Atf-2, LP09747p, Drosophila melanogaster

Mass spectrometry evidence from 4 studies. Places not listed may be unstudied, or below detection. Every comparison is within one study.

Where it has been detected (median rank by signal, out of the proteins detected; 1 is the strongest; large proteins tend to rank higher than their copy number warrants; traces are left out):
- head; rank 1800 of 5300 (3 studies, 1700 to 2600)
- prepupa; rank 4000 of 6900 (1 study)
- larva; rank 3400 of 5000 (1 study)